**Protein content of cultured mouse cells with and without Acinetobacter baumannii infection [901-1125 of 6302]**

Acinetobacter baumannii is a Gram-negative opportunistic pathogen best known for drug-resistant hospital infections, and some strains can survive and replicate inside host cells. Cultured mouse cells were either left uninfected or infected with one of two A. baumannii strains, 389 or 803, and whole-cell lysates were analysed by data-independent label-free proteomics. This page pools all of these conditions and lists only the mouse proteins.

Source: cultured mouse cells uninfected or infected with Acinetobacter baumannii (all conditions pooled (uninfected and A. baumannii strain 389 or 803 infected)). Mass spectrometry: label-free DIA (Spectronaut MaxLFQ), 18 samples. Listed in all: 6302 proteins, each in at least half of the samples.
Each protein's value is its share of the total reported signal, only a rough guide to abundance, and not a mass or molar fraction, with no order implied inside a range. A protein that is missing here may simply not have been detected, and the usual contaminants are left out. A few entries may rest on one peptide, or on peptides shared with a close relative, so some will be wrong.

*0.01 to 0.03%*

| Gene | Protein id | Protein name |
| --- | --- | --- |
| Abcf1 | Q6P542 | ATP-binding cassette sub-family F member 1 |
| Abcf2 | Q99LE6 | ATP-binding cassette sub-family F member 2 |
| Acat2 | Q8CAY6 | Acetyl-CoA acetyltransferase, cytosolic |
| Acsl3 | Q9CZW4 | Fatty acid CoA ligase Acsl3 |
| Actn1 | Q7TPR4 | Alpha-actinin-1 |
| Actr1b | Q8R5C5 | Beta-centractin |
| Adss1 | P28650 | Adenylosuccinate synthetase isozyme 1 |
| Aifm1 | Q9Z0X1 | Apoptosis-inducing factor 1, mitochondrial |
| Aimp1 | P31230 | Aminoacyl tRNA synthase complex-interacting multifunctional protein 1 |
| Aimp2 | Q8R010 | Aminoacyl tRNA synthase complex-interacting multifunctional protein 2 |
| Ampd2 | Q9DBT5 | AMP deaminase 2 |
| Ank2 | Q8C8R3 | Ankyrin-2 |
| Ap1m1 | P35585 | AP-1 complex subunit mu-1 |
| Ap2b1 | Q9DBG3 | AP-2 complex subunit beta |
| Apobr | Q8VBT6 | Apolipoprotein B receptor |
| Arf6 | P62331 | ADP-ribosylation factor 6 |
| Arhgap1 | Q5FWK3 | Rho GTPase-activating protein 1 |
| Arpc5l | Q9D898 | Actin-related protein 2/3 complex subunit 5-like protein |
| Arsb | P50429 | Arylsulfatase B |
| Asl | Q91YI0 | Argininosuccinate lyase |
| Atp5f1d | Q9D3D9 | ATP synthase F(1) complex subunit delta, mitochondrial |
| Atp5if1 | O35143 | ATPase inhibitor, mitochondrial |
| Atp6v0c | P63082 | V-type proton ATPase 16 kDa proteolipid subunit c |
| Atp6v1g1 | Q9CR51 | V-type proton ATPase subunit G 1 |
| Bola2 | Q8BGS2 | BolA-like protein 2 |
| Capn2 | O08529 | Calpain-2 catalytic subunit |
| Casp1 | P29452 | Caspase-1 |
| Casp8 | O89110 | Caspase-8 |
| Cbfb | Q08024 | Core-binding factor subunit beta |
| Cdk1 | P11440 | Cyclin-dependent kinase 1 |
| Celf2 | A0A0R4J2B0 | CUGBP, Elav-like family member 2 |
| Chd4 | Q6PDQ2 | Chromodomain-helicase-DNA-binding protein 4 |
| Chordc1 | Q9D1P4 | Cysteine and histidine-rich domain-containing protein 1 |
| Cisd2 | Q9CQB5 | CDGSH iron-sulfur domain-containing protein 2 |
| Clpb | Q60649 | Mitochondrial disaggregase |
| Cluh | A0A0R4J140 | Clustered mitochondria protein homolog |
| Cnpy2 | Q9QXT0 | Protein canopy homolog 2 |
| Colgalt1 | Q8K297 | Procollagen galactosyltransferase 1 |
| Comt | O88587 | Catechol O-methyltransferase |
| Cops4 | O88544 | COP9 signalosome complex subunit 4 |
| Copz1 | P61924 | Coatomer subunit zeta-1 |
| Coro7 | Q9D2V7 | Coronin-7 |
| Crip1 | P63254 | Cysteine-rich protein 1 |
| Csde1 | Q91W50 | Cold shock domain-containing protein E1 |
| Csk | P41241 | Tyrosine-protein kinase CSK |
| Csnk2a1 | Q60737 | Casein kinase II subunit alpha |
| Csrp1 | P97315 | Cysteine and glycine-rich protein 1 |
| Cstf2 | Q8BIQ5 | Cleavage stimulation factor subunit 2 |
| Ctsc | P97821 | Dipeptidyl peptidase 1 |
| Cyb5a | P56395 | Cytochrome b5 |
| Cyb5b | Q9CQX2 | Cytochrome b5 type B |
| Cyc1 | Q9D0M3 | Cytochrome c1, heme protein, mitochondrial |
| Dazap1 | Q9JII5 | DAZ-associated protein 1 |
| Ddt | O35215 | D-dopachrome decarboxylase |
| Ddx1 | Q91VR5 | ATP-dependent RNA helicase DDX1 |
| Ddx17 | Q501J6 | Probable ATP-dependent RNA helicase DDX17 |
| Ddx42 | Q810A7 | ATP-dependent RNA helicase DDX42 |
| Degs1 | O09005 | Sphingolipid delta(4)-desaturase DES1 |
| Dnajb11 | Q99KV1 | DnaJ homolog subfamily B member 11 |
| Dnajc7 | Q9QYI3 | DnaJ homolog subfamily C member 7 |
| Dnase2 | P56542 | Deoxyribonuclease-2-alpha |
| Dnpep | Q9Z2W0 | Aspartyl aminopeptidase |
| Dock2 | Q8C3J5 | Dedicator of cytokinesis protein 2 |
| Dpp3 | Q99KK7 | Dipeptidyl peptidase 3 |
| Drg1 | P32233 | Developmentally-regulated GTP-binding protein 1 |
| Dync1li1 | Q8R1Q8 | Cytoplasmic dynein 1 light intermediate chain 1 |
| Dynlrb1 | P62627 | Dynein light chain roadblock-type 1 |
| Eef1e1 | Q9D1M4 | Eukaryotic translation elongation factor 1 epsilon-1 |
| Eif2a | Q8BJW6 | Eukaryotic translation initiation factor 2A |
| Eif3h | Q91WK2 | Eukaryotic translation initiation factor 3 subunit H |
| Eif4b | Q8BGD9 | Eukaryotic translation initiation factor 4B |
| Eif4h | Q9WUK2 | Eukaryotic translation initiation factor 4H |
| Elmo2 | Q8BHL5 | Engulfment and cell motility protein 2 |
| Ewsr1 | Q61545 | RNA-binding protein EWS |
| Fcer1g | P20491 | High affinity immunoglobulin epsilon receptor subunit gamma |
| Fdps | Q920E5 | Farnesyl pyrophosphate synthase |
| Fkbp3 | Q62446 | Peptidyl-prolyl cis-trans isomerase FKBP3 |
| Fnbp1 | A2AQ41 | Formin binding protein 1 |
| Gart | Q64737 | Trifunctional purine biosynthetic protein adenosine-3 |
| Gba1 | P17439 | Lysosomal acid glucosylceramidase |
| Gfm1 | Q8K0D5 | Elongation factor G, mitochondrial |
| Glg1 | Q61543 | Golgi apparatus protein 1 |
| Glod4 | Q9CPV4 | Glyoxalase domain-containing protein 4 |
| Gnai3 | Q9DC51 | Guanine nucleotide-binding protein G(i) subunit alpha-3 |
| Gosr2 | O35166 | Golgi SNAP receptor complex member 2 |
| Grpel1 | Q99LP6 | GrpE protein homolog 1, mitochondrial |
| Gsdmd | Q9D8T2 | Gasdermin-D |
| Hat1 | Q8BY71 | Histone acetyltransferase type B catalytic subunit |
| Hexa | P29416 | Beta-hexosaminidase subunit alpha |
| Hm13 | Q9D8V0 | Signal peptide peptidase |
| Hmgcs1 | Q8JZK9 | Hydroxymethylglutaryl-CoA synthase, cytoplasmic |
| Hpcal1 | P62748 | Hippocalcin-like protein 1 |
| Hspbp1 | Q99P31 | Hsp70-binding protein 1 |
| Hypk | Q9CR41 | Huntingtin-interacting protein K |
| Ide | Q8CGB9 | Insulin degrading enzyme |
| Igf2bp3 | Q9CPN8 | Insulin-like growth factor 2 mRNA-binding protein 3 |
| Ilf2 | Q9CXY6 | Interleukin enhancer-binding factor 2 |
| Ilf3 | A0A1L1STE4 | Interleukin enhancer binding factor 3 |
| Ipo7 | Q9EPL8 | Importin-7 |
| Itpa | Q9D892 | Inosine triphosphate pyrophosphatase |
| Jpt2 | Q6PGH2 | Jupiter microtubule associated homolog 2 |
| Khdrbs1 | Q60749 | KH domain-containing, RNA-binding, signal transduction-associated protein 1 |
| Kras | P32883 | GTPase KRas |
| Larp4 | Q8BWW4 | La-related protein 4 |
| Lgmn | O89017 | Legumain |
| Lig1 | P37913 | DNA ligase 1 |
| Lima1 | Q9ERG0 | LIM domain and actin-binding protein 1 |
| Lrpprc | Q6PB66 | Leucine-rich PPR motif-containing protein, mitochondrial |
| Lsm3 | P62311 | U6 snRNA-associated Sm-like protein LSm3 |
| Lta4h | P24527 | Leukotriene A-4 hydrolase |
| Lxn | P70202 | Latexin |
| Mad2l1 | Q9Z1B5 | Mitotic spindle assembly checkpoint protein MAD2A |
| Magoh/Magohb | P61327 | Protein mago nashi homolog |
| Man2b1 | O09159 | Lysosomal alpha-mannosidase |
| Map2k2 | Q91YS7 | Mitogen-activated protein kinase kinase 2 |
| Mapk1 | P63085 | Mitogen-activated protein kinase 1 |
| Mapre1 | Q61166 | Microtubule-associated protein RP/EB family member 1 |
| Mbnl1 | A0A0A6YVV8 | Muscleblind like splicing factor 1 |
| Mcts1 | Q9DB27 | Malignant T-cell-amplified sequence 1 |
| Metap2 | O08663 | Methionine aminopeptidase 2 |
| Mlec | Q6ZQI3 | Malectin |
| Mob1b/Mob1a | Q8BPB0 | MOB kinase activator 1B |
| Msto1 | Q2YDW2 | Protein misato homolog 1 |
| Mta2 | Q9R190 | Metastasis-associated protein MTA2 |
| Mtch2 | Q791V5 | Mitochondrial carrier homolog 2 |
| Naa15 | G3X8Y3 | N(alpha)-acetyltransferase 15, NatA auxiliary subunit |
| Napg | Q9CWZ7 | Gamma-soluble NSF attachment protein |
| Nasp | Q99MD9 | Nuclear autoantigenic sperm protein |
| Naxe | Q8K4Z3 | NAD(P)H-hydrate epimerase |
| Nckap1l | Q8K1X4 | Nck-associated protein 1-like |
| Ncstn | P57716 | Nicastrin |
| Ndufa10 | Q99LC3 | NADH dehydrogenase [ubiquinone] 1 alpha subcomplex subunit 10, mitochondrial |
| Ndufb6 | Q3UIU2 | NADH dehydrogenase [ubiquinone] 1 beta subcomplex subunit 6 |
| Ndufv1 | Q91YT0 | NADH dehydrogenase [ubiquinone] flavoprotein 1, mitochondrial |
| Nhp2 | Q9CRB2 | H/ACA ribonucleoprotein complex subunit 2 |
| Niban2 | Q8R1F1 | Protein Niban 2 |
| Nmral1 | Q8K2T1 | NmrA-like family domain-containing protein 1 |
| Npc2 | Q9Z0J0 | NPC intracellular cholesterol transporter 2 |
| Npepps | Q11011 | Puromycin-sensitive aminopeptidase |
| Nsf | P46460 | Vesicle-fusing ATPase |
| Nt5c | Q9JM14 | 5'(3')-deoxyribonucleotidase, cytosolic type |
| Nucb2 | P81117 | Nucleobindin-2 |
| Nudt5 | Q9JKX6 | ADP-sugar pyrophosphatase |
| Nutf2 | P61971 | Nuclear transport factor 2 |
| Ostc | Q78XF5 | Oligosaccharyltransferase complex subunit OSTC |
| P4ha1 | Q60715 | Prolyl 4-hydroxylase subunit alpha-1 |
| Pabpn1 | Q8CCS6 | Polyadenylate-binding protein 2 |
| Pacsin2 | Q9WVE8 | Protein kinase C and casein kinase substrate in neurons protein 2 |
| Pak2 | Q8CIN4 | Serine/threonine-protein kinase PAK 2 |
| Pck2 | Q8BH04 | Phosphoenolpyruvate carboxykinase [GTP], mitochondrial |
| Pcyox1 | Q9CQF9 | Prenylcysteine oxidase 1 |
| Pdcd6 | P12815 | Programmed cell death protein 6 |
| Pdhb | Q9D051 | Pyruvate dehydrogenase E1 component subunit beta, mitochondrial |
| Pea15 | Q62048 | Astrocytic phosphoprotein PEA-15 |
| Pes1 | Q9EQ61 | Pescadillo homolog |
| Pgrmc1 | O55022 | Membrane-associated progesterone receptor component 1 |
| Pgrmc2 | Q80UU9 | Membrane-associated progesterone receptor component 2 |
| Pin1 | Q9QUR7 | Peptidyl-prolyl cis-trans isomerase NIMA-interacting 1 |
| Pnkp | Q9JLV6 | Bifunctional polynucleotide phosphatase/kinase |
| Ppp2r2a | Q6P1F6 | Serine/threonine-protein phosphatase 2A 55 kDa regulatory subunit B alpha isoform |
| Psmb10 | O35955 | Proteasome subunit beta type-10 |
| Psmd4 | O35226 | 26S proteasome non-ATPase regulatory subunit 4 |
| Psmd6 | Q99JI4 | 26S proteasome non-ATPase regulatory subunit 6 |
| Psmd8 | Q9CX56 | 26S proteasome non-ATPase regulatory subunit 8 |
| Psme3 | P61290 | Proteasome activator complex subunit 3 |
| Ptbp2 | Q91Z31 | Polypyrimidine tract-binding protein 2 |
| Ptk2b | E9Q2A6 | non-specific protein-tyrosine kinase |
| Pygb | Q8CI94 | Glycogen phosphorylase, brain form |
| Rab6a | P35279 | Ras-related protein Rab-6A |
| Rad23b | P54728 | UV excision repair protein RAD23 homolog B |
| Raf1 | Q99N57 | RAF proto-oncogene serine/threonine-protein kinase |
| Rpl22l1 | Q9D7S7 | Ribosomal protein eL22-like 1 |
| Rrm1 | P07742 | Ribonucleoside-diphosphate reductase large subunit |
| Sae1 | Q9R1T2 | SUMO-activating enzyme subunit 1 |
| Samm50 | Q8BGH2 | Sorting and assembly machinery component 50 homolog |
| Sap18 | O55128 | Histone deacetylase complex subunit SAP18 |
| Sarnp | Q9D1J3 | SAP domain-containing ribonucleoprotein |
| Sec31a | Q3UPL0 | Protein transport protein Sec31A |
| Sec61b | Q9CQS8 | Protein transport protein Sec61 subunit beta |
| Sf3a1 | Q8K4Z5 | Splicing factor 3A subunit 1 |
| Sf3b2 | Q3UJB0 | Splicing factor 3B subunit 2 |
| Sh3bgrl3 | Q91VW3 | SH3 domain-binding glutamic acid-rich-like protein 3 |
| Shmt1 | P50431 | Serine hydroxymethyltransferase, cytosolic |
| Slc1a5 | P51912 | Neutral amino acid transporter B(0) |
| Slc25a24 | Q8BMD8 | Mitochondrial adenyl nucleotide antiporter SLC25A24 |
| Snrnp200 | Q6P4T2 | U5 small nuclear ribonucleoprotein 200 kDa helicase |
| Soat1 | Q61263 | Sterol O-acyltransferase 1 |
| Spcs2 | Q9CYN2 | Signal peptidase complex subunit 2 |
| Sqor | Q9R112 | Sulfide:quinone oxidoreductase, mitochondrial |
| Sqstm1 | Q64337 | Sequestosome-1 |
| Srrm2 | Q8BTI8 | Serine/arginine repetitive matrix protein 2 |
| Srrt | Q99MR6 | Serrate RNA effector molecule homolog |
| Srsf11 | E9Q6E5 | Serine and arginine-rich splicing factor 11 |
| Srsf5 | O35326 | Serine/arginine-rich splicing factor 5 |
| Srsf6 | Q3TWW8 | Serine/arginine-rich splicing factor 6 |
| Stap1 | Q9JM90 | Signal-transducing adaptor protein 1 |
| Supt16 | G3X956 | FACT complex subunit |
| Surf4 | Q64310 | Surfeit locus protein 4 |
| Tbcb | Q9D1E6 | Tubulin-folding cofactor B |
| Tecr | Q9CY27 | Very-long-chain enoyl-CoA reductase |
| Tm9sf4 | Q8BH24 | Transmembrane 9 superfamily member 4 |
| Tmco1 | Q921L3 | Calcium load-activated calcium channel |
| Tmem43 | Q9DBS1 | Transmembrane protein 43 |
| Tmod3 | Q9JHJ0 | Tropomodulin-3 |
| Top2b | Q64511 | DNA topoisomerase 2-beta |
| Trnt1 | Q8K1J6 | CCA tRNA nucleotidyltransferase 1, mitochondrial |
| Ttll12 | Q3UDE2 | Tubulin--tyrosine ligase-like protein 12 |
| U2af1 | Q9D883 | Splicing factor U2AF 35 kDa subunit |
| Uba2 | Q9Z1F9 | SUMO-activating enzyme subunit 2 |
| Uba6 | Q8C7R4 | Ubiquitin-like modifier-activating enzyme 6 |
| Ubap2l | Q80X50 | Ubiquitin-associated protein 2-like |
| Ube2t | Q9CQ37 | Ubiquitin-conjugating enzyme E2 T |
| Ubxn1 | Q922Y1 | UBX domain-containing protein 1 |
| Ufd1 | P70362 | Ubiquitin recognition factor in ER-associated degradation protein 1 |
| Upf1 | Q9EPU0 | Regulator of nonsense transcripts 1 |
| Uqcrh | P99028 | Cytochrome b-c1 complex subunit 6, mitochondrial |
| Uso1 | Q9Z1Z0 | General vesicular transport factor p115 |
| Usp39 | Q3TIX9 | Ubiquitin carboxyl-terminal hydrolase 39 |
| Vav1 | P27870 | Proto-oncogene vav |
| Vcl | Q64727 | Vinculin |
| Vps13c | Q8BX70 | Intermembrane lipid transfer protein VPS13C |
| Vps26a | P40336 | Vacuolar protein sorting-associated protein 26A |
| Wbp2 | P97765 | WW domain-binding protein 2 |
| Wipf1 | Q8K1I7 | WAS/WASL-interacting protein family member 1 |
| Xab2 | Q9DCD2 | Pre-mRNA-splicing factor SYF1 |